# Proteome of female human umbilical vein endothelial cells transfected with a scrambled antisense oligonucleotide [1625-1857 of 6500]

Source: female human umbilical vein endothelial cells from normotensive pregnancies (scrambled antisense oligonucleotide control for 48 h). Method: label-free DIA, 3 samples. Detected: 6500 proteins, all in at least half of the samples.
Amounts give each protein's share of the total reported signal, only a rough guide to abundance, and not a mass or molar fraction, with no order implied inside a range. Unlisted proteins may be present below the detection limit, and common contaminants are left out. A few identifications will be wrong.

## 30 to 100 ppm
gene_name	name
AASS	Alpha-aminoadipic semialdehyde synthase, mitochondrial
ABCF1	ATP-binding cassette sub-family F member 1
ABHD14B	Putative protein-lysine deacylase ABHD14B
ABLIM3	Actin-binding LIM protein 3
ACP1	Low molecular weight phosphotyrosine protein phosphatase
ACTL6A	Actin-like protein 6A
ACTR1B	Beta-centractin
ADI1	Acireductone dioxygenase
ADISSP	Adipose-secreted signaling protein
ADK	Adenosine kinase
AFAP1	Actin filament-associated protein 1
ALDH4A1	Delta-1-pyrroline-5-carboxylate dehydrogenase, mitochondrial
ANAPC7	Anaphase-promoting complex subunit 7
ANGPT2	Angiopoietin-2
ANKRD17	Ankyrin repeat domain-containing protein 17
AP1B1	AP-1 complex subunit beta-1
AQR	RNA helicase aquarius
ARFIP1	Arfaptin-1
ARHGAP18	Rho GTPase-activating protein 18
ARHGAP29	Rho GTPase-activating protein 29
ARHGEF2	Rho guanine nucleotide exchange factor 2
ARL2BP	ADP-ribosylation factor-like protein 2-binding protein
ASCC3	Activating signal cointegrator 1 complex subunit 3
ATP5F1D	ATP synthase F(1) complex subunit delta, mitochondrial
B3GAT3	Galactosylgalactosylxylosylprotein 3-beta-glucuronosyltransferase 3
BIN1	Myc box-dependent-interacting protein 1
BIRC6	Dual E2 ubiquitin-conjugating enzyme/E3 ubiquitin-protein ligase BIRC6
BMS1	Ribosome biogenesis protein BMS1 homolog
BYSL	Bystin
CAMK2D	Calcium/calmodulin-dependent protein kinase type II subunit delta
CAMSAP2	Calmodulin-regulated spectrin-associated protein 2
CBX1	Chromobox protein homolog 1
CCN1	CCN family member 1
CD109	CD109 antigen
CDK12	Cyclin-dependent kinase 12
CDKN2A	Cyclin-dependent kinase inhibitor 2A
CEP170	Centrosomal protein of 170 kDa
CHMP3	Charged multivesicular body protein 3
CKAP5	Cytoskeleton-associated protein 5
CLNS1A	Methylosome subunit pICln
CNPY2	Protein canopy homolog 2
COPS5	COP9 signalosome complex subunit 5
CORO7	Coronin-7
COX6B1	Cytochrome c oxidase subunit 6B1
CRIP2	Cysteine-rich protein 2
CRTAP	Cartilage-associated protein
CSNK1A1	Casein kinase I isoform alpha
CSNK2A2	Casein kinase II subunit alpha'
CSTF1	Cleavage stimulation factor subunit 1
CSTF3	Cleavage stimulation factor subunit 3
CTBP1	C-terminal-binding protein 1
CTNNBL1	Beta-catenin-like protein 1
CUL4A	Cullin-4A
CYRIB	CYFIP-related Rac1 interactor B
DAB2	Disabled homolog 2
DAP3	Small ribosomal subunit protein mS29
DARS2	Aspartate--tRNA ligase, mitochondrial
DCAF13	DDB1- and CUL4-associated factor 13
DDX46	Probable ATP-dependent RNA helicase DDX46
DDX51	ATP-dependent RNA helicase DDX51
DDX56	Probable ATP-dependent RNA helicase DDX56
DEGS1	Sphingolipid delta(4)-desaturase DES1
DHX29	ATP-dependent RNA helicase DHX29
DNAJC13	DnaJ homolog subfamily C member 13
DNMBP	Dynamin-binding protein
DNPH1	5-hydroxymethyl-dUMP N-hydrolase
DRG2	Developmentally-regulated GTP-binding protein 2
DUT	Deoxyuridine 5'-triphosphate nucleotidohydrolase, mitochondrial
DYNC1LI1	Cytoplasmic dynein 1 light intermediate chain 1
DYNC1LI2	Cytoplasmic dynein 1 light intermediate chain 2
ECSCR	Endothelial cell-specific chemotaxis regulator
EIF2A	Eukaryotic translation initiation factor 2A
ERLIN2	Erlin-2
FAM162A	Protein FAM162A
FBXW9	F-box/WD repeat-containing protein 9
FKBP2	Peptidyl-prolyl cis-trans isomerase FKBP2
FKBP9	Peptidyl-prolyl cis-trans isomerase FKBP9
FLT4	Vascular endothelial growth factor receptor 3
FTL	Ferritin light chain
GALNT2	Polypeptide N-acetylgalactosaminyltransferase 2
GATD3	Glutamine amidotransferase-like class 1 domain-containing protein 3, mitochondrial
GBA2	Non-lysosomal glucosylceramidase
GCLM	Glutamate--cysteine ligase regulatory subunit
GGCT	Gamma-glutamylcyclotransferase
GIMAP7	GTPase IMAP family member 7
GIPC1	PDZ domain-containing protein GIPC1
GLTP	Glycolipid transfer protein
GNPNAT1	Glucosamine 6-phosphate N-acetyltransferase
GOLGB1	Golgin subfamily B member 1
GSTK1	Glutathione S-transferase kappa 1
HAGH	Hydroxyacylglutathione hydrolase, mitochondrial
HEATR3	HEAT repeat-containing protein 3
HELZ2	3'-5' exoribonuclease HELZ2
HIBADH	3-hydroxyisobutyrate dehydrogenase, mitochondrial
HM13	Signal peptide peptidase
HMGA2	High mobility group protein HMGI-C
HMGN1	Non-histone chromosomal protein HMG-14
HSDL2	Hydroxysteroid dehydrogenase-like protein 2
HYAL2	Hyaluronidase-2
IDI1	Isopentenyl-diphosphate Delta-isomerase 1
INF2	Inverted formin-2
INTS1	Integrator complex subunit 1
ISYNA1	Inositol-3-phosphate synthase 1
ITGB4	Integrin beta-4
IVD	Isovaleryl-CoA dehydrogenase, mitochondrial
JUP	Junction plakoglobin
KDM1A	Lysine-specific histone demethylase 1A
L3HYPDH	Trans-3-hydroxy-L-proline dehydratase
LAMA5	Laminin subunit alpha-5
LAMB1	Laminin subunit beta-1
LIMA1	LIM domain and actin-binding protein 1
LMF2	Lipase maturation factor 2
LMNB2	Lamin-B2
LRRFIP1	Leucine-rich repeat flightless-interacting protein 1
LSM1	U6 snRNA-associated Sm-like protein LSm1
LSM4	U6 snRNA-associated Sm-like protein LSm4
MAGT1	Dolichyl-diphosphooligosaccharide--protein glycosyltransferase subunit MAGT1
MAP1LC3A	Microtubule-associated protein 1 light chain 3 alpha
MAP7D1	MAP7 domain-containing protein 1
MCM2	DNA replication licensing factor MCM2
MGLL	Monoglyceride lipase
MLKL	Mixed lineage kinase domain-like protein
MLLT11	Protein AF1q
MOV10	Helicase MOV-10
MPST	3-mercaptopyruvate sulfurtransferase
MRPL23	Large ribosomal subunit protein uL23m
MRPL39	Large ribosomal subunit protein mL39
MYADM	Myeloid-associated differentiation marker
NAPRT	Nicotinate phosphoribosyltransferase
NASP	Nuclear autoantigenic sperm protein
NCSTN	Nicastrin
NDUFA9	NADH dehydrogenase [ubiquinone] 1 alpha subcomplex subunit 9, mitochondrial
NDUFS3	NADH dehydrogenase [ubiquinone] iron-sulfur protein 3, mitochondrial
NECTIN2	Nectin-2
NFKB1	Nuclear factor NF-kappa-B p105 subunit
NOP2	28S rRNA (cytosine(4447)-C(5))-methyltransferase
NPLOC4	Nuclear protein localization protein 4 homolog
NRBP1	Nuclear receptor-binding protein
NUCB1	Nucleobindin-1
NUDT2	Bis(5'-nucleosyl)-tetraphosphatase [asymmetrical]
NUDT5	ADP-sugar pyrophosphatase
NUP214	Nuclear pore complex protein Nup214
NUP62	Nuclear pore glycoprotein p62
OGA	Protein O-GlcNAcase
OGFOD1	Prolyl 3-hydroxylase OGFOD1
OSBPL9	Oxysterol-binding protein-related protein 9
OXCT1	Succinyl-CoA:3-ketoacid coenzyme A transferase 1, mitochondrial
PARP14	Protein mono-ADP-ribosyltransferase PARP14
PARP4	Protein mono-ADP-ribosyltransferase PARP4
PDAP1	28 kDa heat- and acid-stable phosphoprotein
PDCD10	Programmed cell death protein 10
PDE12	2',5'-phosphodiesterase 12
PDXDC1	Pyridoxal-dependent decarboxylase domain-containing protein 1
PFDN1	Prefoldin subunit 1
PI4K2A	Phosphatidylinositol 4-kinase type 2-alpha
PIK3CA	Phosphatidylinositol 4,5-bisphosphate 3-kinase catalytic subunit alpha isoform
PLRG1	Pleiotropic regulator 1
PML	Protein PML
PNKP	Bifunctional polynucleotide phosphatase/kinase
PNN	Pinin
POLR2C	DNA-directed RNA polymerase II subunit RPB3
PPID	Peptidyl-prolyl cis-trans isomerase D
PPIE	Peptidyl-prolyl cis-trans isomerase E
PPP1R2	Protein phosphatase inhibitor 2
PPP1R7	Protein phosphatase 1 regulatory subunit 7
PPP4C	Serine/threonine-protein phosphatase 4 catalytic subunit
PPP6C	Serine/threonine-protein phosphatase 6 catalytic subunit
PPP6R2	Serine/threonine-protein phosphatase 6 regulatory subunit 2
PREB	Guanine nucleotide-exchange factor SEC12
PRKACB	cAMP-dependent protein kinase catalytic subunit beta
PRPSAP1	Phosphoribosyl pyrophosphate synthase-associated protein 1
PRRC1	Protein PRRC1
PSMB8	Proteasome subunit beta type-8
PSMD10	26S proteasome non-ATPase regulatory subunit 10
PTK2	Focal adhesion kinase 1
PTPN1	Tyrosine-protein phosphatase non-receptor type 1
PYCR2	Pyrroline-5-carboxylate reductase 2
RAB21	Ras-related protein Rab-21
RAD50	DNA repair protein RAD50
RBM14	RNA-binding protein 14
RBM4	RNA-binding protein 4
RCN3	Reticulocalbin-3
RIOK3	Serine/threonine-protein kinase RIO3
RPA1	Replication protein A 70 kDa DNA-binding subunit
RPAP1	RNA polymerase II-associated protein 1
RPE	Ribulose-phosphate 3-epimerase
RPL36AL	Ribosomal protein eL42-like
RPP30	Ribonuclease P protein subunit p30
RRM1	Ribonucleoside-diphosphate reductase large subunit
SACS	Sacsin
SART3	Spliceosome associated factor 3, U4/U6 recycling protein
SCCPDH	Saccharopine dehydrogenase-like oxidoreductase
SCFD1	Sec1 family domain-containing protein 1
SCYL1	N-terminal kinase-like protein
SEC23B	Protein transport protein Sec23B
SELENOF	Selenoprotein F
SEPTIN10	Septin-10
SF3B5	Splicing factor 3B subunit 5
SH3GL1	Endophilin-A2
SKP1	S-phase kinase-associated protein 1
SLC2A3	Solute carrier family 2, facilitated glucose transporter member 3
SPCS2	Signal peptidase complex subunit 2
SPCS3	Signal peptidase complex subunit 3
SRP68	Signal recognition particle subunit SRP68
SRRM1	Serine/arginine repetitive matrix protein 1
SRRT	Serrate RNA effector molecule homolog
STX12	Syntaxin-12
SUPT16H	FACT complex subunit SPT16
THOP1	Thimet oligopeptidase
TMPO	Lamina-associated polypeptide 2, isoform alpha
TRIM22	E3 ubiquitin-protein ligase TRIM22
TRMT1	tRNA (guanine(26)-N(2))-dimethyltransferase
TSFM	Elongation factor Ts, mitochondrial
TSPO	Translocator protein
TXN2	Thioredoxin, mitochondrial
UBE2M	NEDD8-conjugating enzyme Ubc12
UBXN1	UBX domain-containing protein 1
UBXN4	UBX domain-containing protein 4
UFL1	E3 UFM1-protein ligase 1
UPF1	Regulator of nonsense transcripts 1
UQCRFS1	Cytochrome b-c1 complex subunit Rieske, mitochondrial
USP18	Ubl carboxyl-terminal hydrolase 18
USP48	Ubiquitin carboxyl-terminal hydrolase 48
VAC14	Protein VAC14 homolog
VLDLR	Very low-density lipoprotein receptor
VPS18	Vacuolar protein sorting-associated protein 18 homolog
VPS25	Vacuolar protein-sorting-associated protein 25
WASL	Actin nucleation-promoting factor WASL
WBP2	WW domain-binding protein 2
XAB2	Pre-mRNA-splicing factor SYF1
XRN2	5'-3' exoribonuclease 2
YES1	Tyrosine-protein kinase Yes
ZNF207	BUB3-interacting and GLEBS motif-containing protein ZNF207